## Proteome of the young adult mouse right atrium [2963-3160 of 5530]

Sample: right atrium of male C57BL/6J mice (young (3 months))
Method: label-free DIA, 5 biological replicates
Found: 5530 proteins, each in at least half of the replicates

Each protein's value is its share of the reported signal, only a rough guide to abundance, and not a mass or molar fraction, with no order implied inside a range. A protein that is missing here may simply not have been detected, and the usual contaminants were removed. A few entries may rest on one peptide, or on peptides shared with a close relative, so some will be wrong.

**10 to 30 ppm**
Gene	Description
Abcc1	Multidrug resistance-associated protein 1
Abcc4	ATP-binding cassette sub-family C member 4
Abhd12	Lysophosphatidylserine lipase ABHD12
Acp2	Lysosomal acid phosphatase
Ahsa2	Activator of 90 kDa heat shock protein ATPase homolog 2
Akr1c13	Aldo-keto reductase family 1 member C13
Arfgap3	ADP-ribosylation factor GTPase-activating protein 3
Arl6ip1	ADP-ribosylation factor-like protein 6-interacting protein 1
Ass1	Argininosuccinate synthase
Bak1	Bcl-2 homologous antagonist/killer
Bax	Apoptosis regulator BAX
Calu	Calumenin
Cav3	Caveolin-3
Ccs	Copper chaperone for superoxide dismutase
Cdnf	Cerebral dopamine neurotrophic factor
Chkb	Choline/ethanolamine kinase
Ckmt1	Creatine kinase U-type, mitochondrial
Cltb	Clathrin light chain B
Cmtr1	Cap-specific mRNA (nucleoside-2'-O-)-methyltransferase 1
Cog6	Conserved oligomeric Golgi complex subunit 6
Cpeb4	Cytoplasmic polyadenylation element-binding protein 4
Cpsf7	Cleavage and polyadenylation specificity factor subunit 7
Csnk1e	Casein kinase I isoform epsilon
Cstf1	Cleavage stimulation factor subunit 1
Ctbp2	C-terminal-binding protein 2
Ctdnep1	CTD nuclear envelope phosphatase 1
Ctsf	Cathepsin F
Cyp27a1	Sterol 26-hydroxylase, mitochondrial
Dcun1d1	DCN1-like protein 1
Ddrgk1	DDRGK domain-containing protein 1
Dhx30	ATP-dependent RNA helicase DHX30
Dock1	Dedicator of cytokinesis protein 1
Ehbp1	EH domain-binding protein 1
Ei24	Etoposide-induced protein 2.4
Extl2	Exostosin-like 2
F12	Coagulation factor XII
Fam120c	Constitutive coactivator of PPAR-gamma-like protein 2
Fn3k	Fructosamine-3-kinase
Fntb	Protein farnesyltransferase subunit beta
Frg1	Protein FRG1
Gtf2b	Transcription initiation factor IIB
Hgs	Hepatocyte growth factor-regulated tyrosine kinase substrate
Inpp4a	Inositol polyphosphate-4-phosphatase type I A
Irag1	Inositol 1,4,5-triphosphate receptor associated 1
Itga3	Integrin alpha-3
Itm2b	Integral membrane protein 2B
Itpa	Inosine triphosphate pyrophosphatase
Jph1	Junctophilin-1
Khk	Ketohexokinase
Kifbp	KIF-binding protein
Kmt2b	Histone-lysine N-methyltransferase 2B
Lmf2	Lipase maturation factor 2
Magoh	Protein mago nashi homolog
Man2a1	Alpha-mannosidase 2
Map1s	Microtubule-associated protein 1S
Map2k2	Dual specificity mitogen-activated protein kinase kinase 2
Marchf5	E3 ubiquitin-protein ligase MARCHF5
Mavs	Mitochondrial antiviral-signaling protein
Mia3	Transport and Golgi organization protein 1 homolog
Minpp1	Multiple inositol polyphosphate phosphatase 1
Mms19	MMS19 nucleotide excision repair protein homolog
Mogs	Mannosyl-oligosaccharide glucosidase
Mrpl14	Large ribosomal subunit protein uL14m
Mrps31	Small ribosomal subunit protein mS31
Nefl	Neurofilament light polypeptide
Nemf	Ribosome quality control complex subunit NEMF
Ngly1	Peptide-N(4)-(N-acetyl-beta-glucosaminyl)asparagine amidase
Nisch	Nischarin
Nt5e	5'-nucleotidase
Nup98	Nuclear pore complex protein Nup98-Nup96
Ogfr	Opioid growth factor receptor
Osgep	tRNA N6-adenosine threonylcarbamoyltransferase
Parp12	Protein mono-ADP-ribosyltransferase PARP12
Pdia5	Protein disulfide-isomerase A5
Pdxp	Chronophin
Phf5a	PHD finger-like domain-containing protein 5A
Pick1	PRKCA-binding protein
Pik3r4	Phosphoinositide 3-kinase regulatory subunit 4
Pir	Pirin
Plek	Pleckstrin
Plekho2	Pleckstrin homology domain-containing family O member 2
Plrg1	Pleiotropic regulator 1
Poglut2	Protein O-glucosyltransferase 2
Poglut3	Protein O-glucosyltransferase 3
Ppat	Amidophosphoribosyltransferase
Ppp1r2	Protein phosphatase inhibitor 2
Ptgr1	Prostaglandin reductase 1
Ptp4a2	Protein tyrosine phosphatase type IVA 2
Pxdn	Peroxidasin homolog
Pycr2	Pyrroline-5-carboxylate reductase 2
Q0VG49	Uncharacterized protein C15orf61 homolog
Rabl6	Rab-like protein 6
Raver1	Ribonucleoprotein PTB-binding 1
Rbm12	RNA-binding protein 12
Rbm25	RNA-binding protein 25
Rbm5	RNA-binding protein 5
Rdh11	Retinol dehydrogenase 11
Rftn1	Raftlin
Rhog	Rho-related GTP-binding protein RhoG
Riok3	Serine/threonine-protein kinase RIO3
RO60	RNA-binding protein Ro60
Rp2	Protein XRP2
Rpa1	Replication protein A 70 kDa DNA-binding subunit
Saa4	Serum amyloid A-4 protein
Scyl2	SCY1-like protein 2
Sec24a	Protein transport protein Sec24A
Sec63	Translocation protein SEC63 homolog
Sfxn1	Sideroflexin-1
Shmt1	Serine hydroxymethyltransferase, cytosolic
Skic2	Superkiller complex protein 2
Slc25a15	Mitochondrial ornithine transporter 1
Slc27a4	Long-chain fatty acid transport protein 4
Smpd1	Sphingomyelin phosphodiesterase
Smpd4	Sphingomyelin phosphodiesterase 4
Srsf2	Serine/arginine-rich splicing factor 2
Syngr3	Synaptogyrin-3
Taok3	Serine/threonine-protein kinase TAO3
Tap2	Antigen peptide transporter 2
Tfb1m	Dimethyladenosine transferase 1, mitochondrial
Tmem135	Transmembrane protein 135
Tmod3	Tropomodulin-3
Tpsb2	Tryptase beta-2
Trappc13	Trafficking protein particle complex subunit 13
Trim25	E3 ubiquitin/ISG15 ligase TRIM25
Trp53i11	Tumor protein p53-inducible protein 11
Ttc39b	Tetratricopeptide repeat protein 39B
Uba5	Ubiquitin-like modifier-activating enzyme 5
Ubtf	Nucleolar transcription factor 1
Ubxn4	UBX domain-containing protein 4
Uckl1	Uridine-cytidine kinase-like 1
Ugt1a7	UDP-glucuronosyltransferase 1A7
Use1	Vesicle transport protein USE1
Wdr26	WD repeat-containing protein 26
Wdr77	Methylosome protein WDR77
Wipf3	WAS/WASL-interacting protein family member 3

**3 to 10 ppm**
Gene	Protein name
Adprs	ADP-ribosylhydrolase ARH3
Alcam	CD166 antigen
Apobec2	C->U-editing enzyme APOBEC-2
Asap2	Arf-GAP with SH3 domain, ANK repeat and PH domain-containing protein 2
Atp6v1h	V-type proton ATPase subunit H
Bad	Bcl2-associated agonist of cell death
C9	Complement component C9
Ca4	Carbonic anhydrase 4
Chmp7	Charged multivesicular body protein 7
Chordc1	Cysteine and histidine-rich domain-containing protein 1
Dcaf8	DDB1- and CUL4-associated factor 8
Ddc	Aromatic-L-amino-acid decarboxylase
Diaph2	Protein diaphanous homolog 2
Elmo1	Engulfment and cell motility protein 1
Emc3	ER membrane protein complex subunit 3
Exosc6	Exosome complex component MTR3
Fmnl3	Formin-like protein 3
Fut11	GDP-fucose protein O-fucosyltransferase 4
Glrx2	Glutaredoxin-2, mitochondrial
Golga4	Golgin subfamily A member 4
Gstm6	Glutathione S-transferase Mu 6
Gusb	Beta-glucuronidase
Gvin1	Interferon-induced very large GTPase 1
Hdgfl2	Hepatoma-derived growth factor-related protein 2
Ica1	Islet cell autoantigen 1
Itsn2	Intersectin-2
Kpna1	Importin subunit alpha-5
Lrrc8c	Volume-regulated anion channel subunit LRRC8C
Ltbp2	Latent-transforming growth factor beta-binding protein 2
Lyrm1	LYR motif-containing protein 1
Mcrip1	Mapk-regulated corepressor-interacting protein 1
Mfsd10	Major facilitator superfamily domain-containing protein 10
Mrpl54	Large ribosomal subunit protein mL54
Mtr	Methionine synthase
Necap2	Adaptin ear-binding coat-associated protein 2
Nif3l1	NIF3-like protein 1
Npl	N-acetylneuraminate lyase
Nudcd3	NudC domain-containing protein 3
Nudt21	Cleavage and polyadenylation specificity factor subunit 5
Nudt9	ADP-ribose pyrophosphatase, mitochondrial
Nup54	Nuclear pore complex protein Nup54
Ostf1	Osteoclast-stimulating factor 1
Pdcd5	Programmed cell death protein 5
Pde4a	3',5'-cyclic-AMP phosphodiesterase 4A
Pofut2	GDP-fucose protein O-fucosyltransferase 2
Pon2	Serum paraoxonase/arylesterase 2
Ppig	Peptidyl-prolyl cis-trans isomerase G
Ptgs1	Prostaglandin G/H synthase 1
Rab27a	Ras-related protein Rab-27A
Rab33b	Ras-related protein Rab-33B
Rab8a	Ras-related protein Rab-8A
Serac1	Protein SERAC1
Sh3gl1	Endophilin-A2
Slfn5	Schlafen family member 5
Sost	Sclerostin
Susd2	Sushi domain-containing protein 2
Thumpd3	tRNA (guanine(6)-N(2))-methyltransferase THUMP3
Tprkb	EKC/KEOPS complex subunit Tprkb
Tra2b	Transformer-2 protein homolog beta
Tspan8	Tetraspanin-8
Ube2z	Ubiquitin-conjugating enzyme E2 Z
Washc4	WASH complex subunit 4
Wipi2	WD repeat domain phosphoinositide-interacting protein 2